**Toxoplasma gondii TGGT1_313780 (Uncharacterized protein)**

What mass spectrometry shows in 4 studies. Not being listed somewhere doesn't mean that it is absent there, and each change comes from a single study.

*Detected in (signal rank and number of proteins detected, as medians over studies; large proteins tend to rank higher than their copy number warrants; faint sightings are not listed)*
• cultured cells: #1400 of 2600 (1 study)
• tachyzoites: #2500 of 4800 (2 studies, 2500 to 2600)

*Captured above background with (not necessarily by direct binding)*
• TgTEP-TurboID vs wild type, 30 min biotin [streptavidin pull-downs of biotinylated proteins from Toxoplasma gondii RH tachyzoites]: quantified only in TgTEP-TurboID 30 min (n=3)